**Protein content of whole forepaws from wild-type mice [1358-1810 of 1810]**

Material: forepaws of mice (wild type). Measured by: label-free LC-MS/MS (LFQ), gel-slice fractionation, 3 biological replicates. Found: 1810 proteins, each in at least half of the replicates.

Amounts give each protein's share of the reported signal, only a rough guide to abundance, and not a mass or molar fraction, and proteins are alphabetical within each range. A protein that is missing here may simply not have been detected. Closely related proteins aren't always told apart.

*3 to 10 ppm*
• Acads – Short-chain specific acyl-CoA dehydrogenase, mitochondrial
• Acan – Aggrecan core protein
• Acat2 – Acetyl-CoA acetyltransferase, cytosolic
• Ace – Angiotensin-converting enzyme
• Acot2/Acot1 – Acyl-coenzyme A thioesterase 2, mitochondrial
• Acot9/Acot10 – Acyl-coenzyme A thioesterase 9, mitochondrial
• Acp5 – Tartrate-resistant acid phosphatase type 5
• Acsl1 – Long-chain-fatty-acid--CoA ligase 1
• Actr1b – Beta-centractin
• Add3 – Gamma-adducin
• Aebp1 – Adipocyte enhancer-binding protein 1
• Aimp1 – Aminoacyl tRNA synthase complex-interacting multifunctional protein 1
• Aldh3b3/Aldh3b2/Aldh3b1 – Aldehyde dehydrogenase family 3 member B3
• Aldh6a1 – Methylmalonate-semialdehyde/malonate-semialdehyde dehydrogenase [acylating], mitochondrial
• Aldh9a1 – 4-trimethylaminobutyraldehyde dehydrogenase
• Ap1s1 – AP-1 complex subunit sigma-1A
• Ap2b1 – AP-2 complex subunit beta
• Ap3s1 – AP-3 complex subunit sigma-1
• Api5 – Apoptosis inhibitor 5
• Arf2 – ADP-ribosylation factor 2
• Arl1 – ADP-ribosylation factor-like protein 1
• Arl2 – ADP-ribosylation factor-like protein 2
• Arl3 – ADP-ribosylation factor-like protein 3
• Arl8a – ADP-ribosylation factor-like protein 8A
• Ass1 – Argininosuccinate synthase
• Atp1b3 – Sodium/potassium-transporting ATPase subunit beta-3
• Atp2a2 – Sarcoplasmic/endoplasmic reticulum calcium ATPase 2
• Atp6v1b2 – V-type proton ATPase subunit B, brain isoform
• Bag1 – BAG family molecular chaperone regulator 1
• Bax – Apoptosis regulator BAX
• Bcap31 – B-cell receptor-associated protein 31
• Bcat2 – Branched-chain-amino-acid aminotransferase, mitochondrial
• Bdh1 – D-beta-hydroxybutyrate dehydrogenase, mitochondrial
• Bola2 – BolA-like protein 2
• Bphl – Serine hydrolase BPHL
• Bpnt1 – 3'(2'),5'-bisphosphate nucleotidase 1
• Brk1 – Protein BRICK1
• Bsg – Basigin
• Calhm4 – Calcium homeostasis modulator protein 4
• Camp – Cathelicidin antimicrobial peptide
• Capza1 – F-actin-capping protein subunit alpha-1
• Cbx5 – Chromobox protein homolog 5
• Ccdc124 – Coiled-coil domain-containing protein 124
• Cd81 – CD81 antigen
• Cdh1 – Cadherin-1
• Cfb – Complement factor B
• Cfh – Complement factor H
• Cfi – Complement factor I
• Cggbp1 – CGG triplet repeat-binding protein 1
• Chmp5 – Charged multivesicular body protein 5
• Chp1 – Calcineurin B homologous protein 1
• Cmc1 – COX assembly mitochondrial protein homolog
• Col4a1 – Collagen alpha-1(IV) chain
• Cope – Coatomer subunit epsilon
• Cops4 – COP9 signalosome complex subunit 4
• Cpne3 – Copine-3
• Csnk2b – Casein kinase II subunit beta
• Csrp2 – Cysteine and glycine-rich protein 2
• Ctbp1 – C-terminal-binding protein 1
• Ctnnb1 – Catenin beta-1
• Ctnnd1 – Catenin delta-1
• Ctsh – Pro-cathepsin H
• Ctsl – Procathepsin L
• Cyp2f2 – Cytochrome P450 2F2
• Cyrib – CYFIP-related Rac1 interactor B
• Dag1 – Dystroglycan 1
• Dcps – m7GpppX diphosphatase
• Ddb1 – DNA damage-binding protein 1
• Ddx1 – ATP-dependent RNA helicase DDX1
• Dhrs1 – Dehydrogenase/reductase SDR family member 1
• Dnpep – Aspartyl aminopeptidase
• Dsg1b/Dsg1c – Desmoglein-1-beta
• Dsg3 – Desmoglein-3
• Dync1i2 – Cytoplasmic dynein 1 intermediate chain 2
• Dync1li1 – Cytoplasmic dynein 1 light intermediate chain 1
• Ear2 – Eosinophil cationic protein 2
• Ear6 – Ear6 protein
• Ecm1 – Extracellular matrix protein 1
• Egfr – Epidermal growth factor receptor
• Eif2s2 – Eukaryotic translation initiation factor 2 subunit 2
• Eif3c – Eukaryotic translation initiation factor 3 subunit C
• Eif3e – Eukaryotic translation initiation factor 3 subunit E
• Eif3h – Eukaryotic translation initiation factor 3 subunit H
• Eif3l – Eukaryotic translation initiation factor 3 subunit L
• Emilin1 – EMILIN-1
• Endou – Uridylate-specific endoribonuclease
• Entpd2 – Ectonucleoside triphosphate diphosphohydrolase 2
• Epdr1 – Mammalian ependymin-related protein 1
• Esp6 – Exocrine gland secreted peptide 6
• Etf1 – Eukaryotic peptide chain release factor subunit 1
• Etfdh – Electron transfer flavoprotein-ubiquinone oxidoreductase, mitochondrial
• Farsa – Phenylalanine--tRNA ligase alpha subunit
• Fcer1g – High affinity immunoglobulin epsilon receptor subunit gamma
• Fubp1 – Far upstream element-binding protein 1
• Gdi1 – Rab GDP dissociation inhibitor alpha
• Gnas – Guanine nucleotide-binding protein G(s) subunit alpha isoforms XLas
• Gnpnat1 – Glucosamine 6-phosphate N-acetyltransferase
• Grhpr – Glyoxylate reductase/hydroxypyruvate reductase
• Gspt1 – Eukaryotic peptide chain release factor GTP-binding subunit ERF3A
• Gsr – Glutathione reductase, mitochondrial
• Hars1 – Histidine--tRNA ligase, cytoplasmic
• Hdhd2 – Haloacid dehalogenase-like hydrolase domain-containing protein 2
• Hibch – 3-hydroxyisobutyryl-CoA hydrolase, mitochondrial
• Hmgcs1 – Hydroxymethylglutaryl-CoA synthase, cytoplasmic
• Hnrnpul2 – Heterogeneous nuclear ribonucleoprotein U-like protein 2
• Hp1bp3 – Heterochromatin protein 1-binding protein 3
• Hsd17b11/Hsd17b13 – Estradiol 17-beta-dehydrogenase 11
• Hsd17b8 – (3R)-3-hydroxyacyl-CoA dehydrogenase
• Ifitm3/Ifitm2 – Interferon-induced transmembrane protein 3
• Igkv1-135 – Immunoglobulin kappa variable 1-135
• Igkv6-17 – Immunoglobulin kappa chain variable 6-17
• Il1rn – Interleukin-1 receptor antagonist protein
• Ilk – Scaffold protein ILK
• Inhca – Inhibitor of carbonic anhydrase
• Itgb4 – Integrin beta-4
• Itih1 – Inter-alpha-trypsin inhibitor heavy chain H1
• Itih2 – Inter-alpha-trypsin inhibitor heavy chain H2
• Jpt2 – Jupiter microtubule associated homolog 2
• Krt19 – Keratin, type I cytoskeletal 19
• Krt80 – Keratin, type II cytoskeletal 80
• Krt90 – Keratin 90
• Lad1 – Ladinin-1
• Lama2 – Laminin subunit alpha-2
• Lama4 – Laminin subunit alpha-4
• Lamb1 – Laminin subunit beta-1
• Lamtor1 – Ragulator complex protein LAMTOR1
• Letm1 – Mitochondrial proton/calcium exchanger protein
• Lima1 – LIM domain and actin-binding protein 1
• Lsp1 – Lymphocyte-specific protein 1
• Ltf – Lactotransferrin
• Luc7l2/Luc7l – Putative RNA-binding protein Luc7-like 2
• Lyve1 – Lymphatic vessel endothelial hyaluronic acid receptor 1
• M6pr – Cation-dependent mannose-6-phosphate receptor
• Magoh/Magohb – Protein mago nashi homolog
• Mapre2 – Microtubule-associated protein RP/EB family member 2
• Mdp1 – Magnesium-dependent phosphatase 1
• Mesd – LRP chaperone MESD
• Metap2 – Methionine aminopeptidase 2
• Mob1a/Mob1b – MOB kinase activator 1A
• Mpo – Myeloperoxidase
• Mtarc2 – Mitochondrial amidoxime reducing component 2
• Mthfd1 – C-1-tetrahydrofolate synthase, cytoplasmic
• Mybph – Myosin-binding protein H
• Myof – Myoferlin
• Myom1 – Myomesin-1
• Nars1 – Asparagine--tRNA ligase, cytoplasmic
• Naxd – ATP-dependent (S)-NAD(P)H-hydrate dehydratase
• Ndufs8 – NADH dehydrogenase [ubiquinone] iron-sulfur protein 8, mitochondrial
• Nedd4 – E3 ubiquitin-protein ligase NEDD4
• Nefh – Neurofilament heavy polypeptide
• Nhp2 – H/ACA ribonucleoprotein complex subunit 2
• Niban1 – Protein Niban 1
• Nqo1 – NAD(P)H dehydrogenase [quinone] 1
• Nqo2 – Ribosyldihydronicotinamide dehydrogenase [quinone]
• Nudc – Nuclear migration protein nudC
• P01671 – Ig kappa chain V-III region PC 7175
• P06330 – Ig heavy chain V region AC38 205.12
• Pabpn1 – Polyadenylate-binding protein 2
• Pafah1b3 – Platelet-activating factor acetylhydrolase IB subunit alpha1
• Pcyox1 – Prenylcysteine oxidase 1
• Pdlim4 – PDZ and LIM domain protein 4
• Pld3 – 5'-3' exonuclease PLD3
• Plgrkt – Plasminogen receptor (KT)
• Polr2h – DNA-directed RNA polymerases I, II, and III subunit RPABC3
• Ppid – Peptidyl-prolyl cis-trans isomerase D
• Ppih – Peptidyl-prolyl cis-trans isomerase H
• Ppp1r7 – Protein phosphatase 1 regulatory subunit 7
• Ppp2r2a/Ppp2r2d – Serine/threonine-protein phosphatase 2A 55 kDa regulatory subunit B alpha isoform
• Prep – Prolyl endopeptidase
• Prkaca – cAMP-dependent protein kinase catalytic subunit alpha
• Prmt1 – Protein arginine N-methyltransferase 1
• Prpf19 – Pre-mRNA-processing factor 19
• Prps1/Prps2 – Ribose-phosphate pyrophosphokinase 1
• Psmb8 – Proteasome subunit beta type-8
• Psmc3 – 26S proteasome regulatory subunit 6A
• Psmd5 – 26S proteasome non-ATPase regulatory subunit 5
• Psme3 – Proteasome activator complex subunit 3
• Ptgr1 – Prostaglandin reductase 1
• Pym1 – Partner of Y14 and mago
• Rab21 – Ras-related protein Rab-21
• Rab31 – Ras-related protein Rab-31
• Rac2 – Ras-related C3 botulinum toxin substrate 2
• Rars1 – Arginine--tRNA ligase, cytoplasmic
• Rcn1 – Reticulocalbin-1
• Rdx – Radixin
• Rpn2 – Dolichyl-diphosphooligosaccharide--protein glycosyltransferase subunit 2
• Ruvbl1 – RuvB-like 1
• Saa4 – Serum amyloid A-4 protein
• Sae1 – SUMO-activating enzyme subunit 1
• Safb/Safb2 – Scaffold attachment factor B1
• Sar1a – Small COPII coat GTPase SAR1A
• Scarb2 – Lysosome membrane protein 2
• Sdr16c6 – Short-chain dehydrogenase/reductase family 16C member 6
• Septin8 – Septin-8
• Septin9 – Septin-9
• Serpina12 – Serpin A12
• Serpina6 – Corticosteroid-binding globulin
• Serpinb8 – Serpin B8
• Sf1 – Splicing factor 1
• Sf3b3 – Splicing factor 3B subunit 3
• Sf3b6 – Splicing factor 3B subunit 6
• Sgcd – Delta-sarcoglycan
• Sh3bgr – SH3 domain-binding glutamic acid-rich protein
• Slc25a24 – Mitochondrial adenyl nucleotide antiporter SLC25A24
• Slc3a2 – Amino acid transporter heavy chain SLC3A2
• Smc3 – Structural maintenance of chromosomes protein 3
• Snapin – SNARE-associated protein Snapin
• Snca – Alpha-synuclein
• Srm – Spermidine synthase
• Srsf10 – Serine/arginine-rich splicing factor 10
• Stfa3 – Stefin-3
• Stx7 – Syntaxin-7
• Suclg1 – Succinate--CoA ligase [ADP/GDP-forming] subunit alpha, mitochondrial
• Sumo3 – Small ubiquitin-related modifier 3
• Tars1 – Threonine--tRNA ligase 1, cytoplasmic
• Thbs1 – Thrombospondin-1
• Them5 – Acyl-coenzyme A thioesterase THEM5
• Thrap3 – Thyroid hormone receptor-associated protein 3
• Timm8b – Mitochondrial import inner membrane translocase subunit Tim8 B
• Top2b – DNA topoisomerase 2-beta
• Tppp – Tubulin polymerization-promoting protein
• Trim72 – Tripartite motif-containing protein 72
• Uap1l1 – UDP-N-acetylhexosamine pyrophosphorylase-like protein 1
• Ubap2l – Ubiquitin-associated protein 2-like
• Ubxn1 – UBX domain-containing protein 1
• Uchl5 – Ubiquitin carboxyl-terminal hydrolase isozyme L5
• Uggt1 – UDP-glucose:glycoprotein glucosyltransferase 1
• Vars1 – Valine--tRNA ligase
• Vasp – Vasodilator-stimulated phosphoprotein
• Vbp1 – Prefoldin subunit 3
• Vps26a – Vacuolar protein sorting-associated protein 26A
• Wasf2 – Actin-binding protein WASF2
• Wfdc12 – WAP four-disulfide core domain protein 12
• Xpo1 – Exportin-1
• Zyx – Zyxin

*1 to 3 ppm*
• Actn3 – Alpha-actinin-3
• Adprs – ADP-ribosylhydrolase ARH3
• Akr1b7 – Aldo-keto reductase family 1 member B7
• Akr7a2 – Aflatoxin B1 aldehyde reductase member 2
• Ambp – Protein AMBP
• Ankfy1 – Rabankyrin-5
• Ap1g1 – AP-1 complex subunit gamma-1
• Ap2a1 – AP-2 complex subunit alpha-1
• Apeh – Acylamino-acid-releasing enzyme
• Arg1 – Arginase-1
• Arl6ip5 – PRA1 family protein 3
• Arpc1a – Actin-related protein 2/3 complex subunit 1A
• Atl3 – Atlastin-3
• Atp2b4 – Plasma membrane calcium-transporting ATPase 4
• Atp6v0d1 – V-type proton ATPase subunit d 1
• Azgp1 – Zinc-alpha-2-glycoprotein
• Bag6 – Large proline-rich protein BAG6
• C4b – Complement C4-B
• Ca6 – Carbonic anhydrase 6
• Caprin1 – Caprin-1
• Cd163 – Scavenger receptor cysteine-rich type 1 protein M130
• Cdc37 – Hsp90 co-chaperone Cdc37
• Chit1 – Chitotriosidase-1
• Chmp1a – Charged multivesicular body protein 1a
• Chmp3 – Charged multivesicular body protein 3
• Chtop – Chromatin target of PRMT1 protein
• Clip1 – CAP-Gly domain-containing linker protein 1
• Col11a2 – Collagen alpha-2(XI) chain
• Col28a1 – Collagen alpha-1(XXVIII) chain
• Cops5 – COP9 signalosome complex subunit 5
• Cpq – Carboxypeptidase Q
• Crkl – Crk-like protein
• Cryl1 – Lambda-crystallin homolog
• Ctss – Cathepsin S
• Dazap1 – DAZ-associated protein 1
• Dcakd – Dephospho-CoA kinase domain-containing protein
• Ddx17 – Probable ATP-dependent RNA helicase DDX17
• Ddx6 – Probable ATP-dependent RNA helicase DDX6
• Dhrs4 – Dehydrogenase/reductase SDR family member 4
• Dnm1l – Dynamin-1-like protein
• Eif3m – Eukaryotic translation initiation factor 3 subunit M
• Eif4g1 – Eukaryotic translation initiation factor 4 gamma 1
• Emd – Emerin
• Emilin2 – EMILIN-2
• Entpd1 – Ectonucleoside triphosphate diphosphohydrolase 1
• Eprs1 – Bifunctional glutamate/proline--tRNA ligase
• Erp44 – Endoplasmic reticulum resident protein 44
• Evpl – Envoplakin
• Fah – Fumarylacetoacetase
• Fahd1 – Oxaloacetate tautomerase FAHD1, mitochondrial
• Fermt2 – Fermitin family homolog 2
• Fkbp10 – Peptidyl-prolyl cis-trans isomerase FKBP10
• Fscn1 – Fascin
• Gatd1 – Glutamine amidotransferase-like class 1 domain-containing protein 1
• Gclm – Glutamate--cysteine ligase regulatory subunit
• Ggh – Gamma-glutamyl hydrolase
• Gm5097 – Lipase
• Gmppb – Mannose-1-phosphate guanylyltransferase catalytic subunit beta
• Gna11 – Guanine nucleotide-binding protein subunit alpha-11
• Gsdmc – Gasdermin-C
• Gstk1 – Glutathione S-transferase kappa 1
• H2-L – H-2 class I histocompatibility antigen, L-D alpha chain
• Hcls1 – Hematopoietic lineage cell-specific protein
• Hdac1/Hdac2 – Histone deacetylase 1
• Hebp2 – Heme-binding protein 2
• Hexa – Beta-hexosaminidase subunit alpha
• Hnrnpr – Heterogeneous nuclear ribonucleoprotein Q
• Hnrnpul1 – Heterogeneous nuclear ribonucleoprotein U-like protein 1
• Hp – Haptoglobin
• Igkv4-57 – Immunoglobulin kappa variable 4-57
• Iglc2/Iglc3 – Ig lambda-2 chain C region
• Il36g – Interleukin-36 gamma
• Ilf3 – Interleukin enhancer-binding factor 3
• Ipo7 – Importin-7
• Itgam – Integrin alpha-M
• Itgb2 – Integrin beta-2
• Itih3 – Inter-alpha-trypsin inhibitor heavy chain H3
• Kars1 – Lysine--tRNA ligase
• Khdrbs1 – KH domain-containing, RNA-binding, signal transduction-associated protein 1
• Krt18 – Keratin, type I cytoskeletal 18
• Krt28 – Keratin, type I cytoskeletal 28
• Kyat1 – Kynurenine--oxoglutarate transaminase 1
• Lars1 – Leucine--tRNA ligase, cytoplasmic
• Lman2 – Vesicular integral-membrane protein VIP36
• Lmnb2 – Lamin-B2
• Lonp1 – Lon protease homolog, mitochondrial
• Lrg1 – Leucine-rich HEV glycoprotein
• Man2b1 – Lysosomal alpha-mannosidase
• Map2k1 – Dual specificity mitogen-activated protein kinase kinase 1
• Mapk14 – Mitogen-activated protein kinase 14
• Mup5 – Major urinary protein 5
• Mybbp1a – Myb-binding protein 1A
• Myh10 – Myosin-10
• Nap1l4 – Nucleosome assembly protein 1-like 4
• Ncstn – Nicastrin
• Necap2 – Adaptin ear-binding coat-associated protein 2
• Nherf1 – Na(+)/H(+) exchange regulatory cofactor NHE-RF1
• Nudcd2 – NudC domain-containing protein 2
• Nudt16 – U8 snoRNA-decapping enzyme
• Obp2a – Odorant-binding protein 2a
• Oplah – 5-oxoprolinase
• P01843 – Ig lambda-1 chain C region
• Paics – Bifunctional phosphoribosylaminoimidazole carboxylase/phosphoribosylaminoimidazole succinocarboxamide synthetase
• Pak2/Pak1/Pak3 – Serine/threonine-protein kinase PAK 2
• Pbdc1 – Protein PBDC1
• Pc – Pyruvate carboxylase, mitochondrial
• Pdlim2 – PDZ and LIM domain protein 2
• Pecam1 – Platelet endothelial cell adhesion molecule
• Plcd1 – 1-phosphatidylinositol 4,5-bisphosphate phosphodiesterase delta-1
• Plxdc2 – Plexin domain-containing protein 2
• Podn – Podocan
• Por – NADPH--cytochrome P450 reductase
• Ppp1cc – Serine/threonine-protein phosphatase PP1-gamma catalytic subunit
• Ppp3ca/Ppp3cb/Ppp3cc – Protein phosphatase 3 catalytic subunit alpha
• Ppt1 – Palmitoyl-protein thioesterase 1
• Psmd12 – 26S proteasome non-ATPase regulatory subunit 12
• Qsox1 – Sulfhydryl oxidase 1
• Rab35 – Ras-related protein Rab-35
• Rab5b – Ras-related protein Rab-5B
• Rbp2 – Retinol-binding protein 2
• Rcc1 – Regulator of chromosome condensation
• Rcc2 – Protein RCC2
• Rgs10 – Regulator of G-protein signaling 10
• Rps6ka3/Rps6ka1/Rps6ka2 – Ribosomal protein S6 kinase alpha-3
• Ruvbl2 – RuvB-like 2
• Samm50 – Sorting and assembly machinery component 50 homolog
• Sbds – Ribosome maturation protein SBDS
• Scamp2 – Secretory carrier-associated membrane protein 2
• Scara3 – Scavenger receptor class A member 3
• Sec13 – Protein SEC13 homolog
• Sec23a – Protein transport protein Sec23A
• Sec24d – SEC24 homolog D, COPII coat complex component
• Selenof – Selenoprotein F
• Sephs1 – Selenide, water dikinase 1
• Sf3a1 – Splicing factor 3A subunit 1
• Sf3b2 – Splicing factor 3B subunit 2
• Sgta – Small glutamine-rich tetratricopeptide repeat-containing protein alpha
• Slc2a1 – Solute carrier family 2, facilitated glucose transporter member 1
• Smarcc2 – SWI/SNF complex subunit SMARCC2
• Snrpb2 – U2 small nuclear ribonucleoprotein B''
• Snx6 – Sorting nexin-6
• Spag7 – Sperm-associated antigen 7
• Srp14 – Signal recognition particle 14 kDa protein
• Stom – Stomatin
• Stoml2 – Stomatin-like protein 2, mitochondrial
• Suclg2 – Succinate--CoA ligase [GDP-forming] subunit beta, mitochondrial
• Sun2 – SUN domain-containing protein 2
• Susd2 – Sushi domain-containing protein 2
• Tacstd2 – Tumor-associated calcium signal transducer 2
• Tecr – Very-long-chain enoyl-CoA reductase
• Tln2 – Talin-2
• Tmx1 – Thioredoxin-related transmembrane protein 1
• Tnks1bp1 – 182 kDa tankyrase-1-binding protein
• Tnpo1 – Transportin-1
• Tom1 – Target of Myb1 membrane trafficking protein
• Tor1aip1 – Torsin-1A-interacting protein 1
• Trappc5 – Trafficking protein particle complex subunit 5
• Trnt1 – CCA tRNA nucleotidyltransferase 1, mitochondrial
• Tst – Thiosulfate sulfurtransferase
• Txnrd1 – Thioredoxin reductase 1, cytoplasmic
• U2af2 – Splicing factor U2AF 65 kDa subunit
• Ube2h – Ubiquitin-conjugating enzyme E2 H
• Ubl4a – Ubiquitin-like protein 4A
• Ubqln1 – Ubiquilin-1
• Uso1 – General vesicular transport factor p115
• Usp14 – Ubiquitin carboxyl-terminal hydrolase 14
• Vps26b – Vacuolar protein sorting-associated protein 26B
• Wars1 – Tryptophan--tRNA ligase, cytoplasmic
• Xpnpep1 – Xaa-Pro aminopeptidase 1
• Zbtb8os – Protein archease

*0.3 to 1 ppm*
• Adrm1 – Proteasomal ubiquitin receptor ADRM1
• Aox4 – Aldehyde oxidase 4
• Atp2a3 – Sarcoplasmic/endoplasmic reticulum calcium ATPase 3
• Bzw2 – eIF5-mimic protein 1
• Cab39l – Calcium-binding protein 39-like
• Camk1/Camk1d – Calcium/calmodulin-dependent protein kinase type 1
• Casp6 – Caspase-6
• Ccar2 – Cell cycle and apoptosis regulator protein 2
• Cd2ap – CD2-associated protein
• Clec10a – C-type lectin domain family 10 member A
• Cnot9 – CCR4-NOT transcription complex subunit 9
• Col6a6 – Collagen alpha-6(VI) chain
• Dnm1 – Dynamin-1
• Eci2 – Enoyl-CoA delta isomerase 2
• Engase – Cytosolic endo-beta-N-acetylglucosaminidase
• Farsb – Phenylalanine--tRNA ligase beta subunit
• Gcn1 – Stalled ribosome sensor GCN1
• Gimap4 – GTPase IMAP family member 4
• Glg1 – Golgi apparatus protein 1
• Gps1 – COP9 signalosome complex subunit 1
• Iars1 – Isoleucine--tRNA ligase, cytoplasmic
• Ik – Protein Red
• Inpp1 – Inositol polyphosphate 1-phosphatase
• Ivl – Involucrin
• Kpna3 – Importin subunit alpha-4
• Krtap31-1 – Keratin associated protein 31-1
• Lama5 – Laminin subunit alpha-5
• Lrpprc – Leucine-rich PPR motif-containing protein, mitochondrial
• Lypd3 – Ly6/PLAUR domain-containing protein 3
• Myo1d – Unconventional myosin-Id
• Nckap1 – Nck-associated protein 1
• Nop56 – Nucleolar protein 56
• P01878 – Ig alpha chain C region
• Pdhx – Pyruvate dehydrogenase protein X component, mitochondrial
• Pon1 – Serum paraoxonase/arylesterase 1
• Prpf8 – Pre-mRNA-processing-splicing factor 8
• Rbm39 – RNA-binding protein 39
• Rcn2 – Reticulocalbin-2
• Rraga/Rragb – Ras-related GTP-binding protein A
• Serpinb9 – Leukocyte elastase inhibitor
• Sf3a3 – Splicing factor 3A subunit 3
• Smpdl3a – Cyclic GMP-AMP phosphodiesterase SMPDL3A
• Snrnp200 – U5 small nuclear ribonucleoprotein 200 kDa helicase
• Snx1 – Sorting nexin-1
• Tcerg1 – Transcription elongation regulator 1
• Tm9sf3 – Transmembrane 9 superfamily member 3
• Tpr – Nucleoprotein TPR

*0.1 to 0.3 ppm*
• Marcksl1 – MARCKS-related protein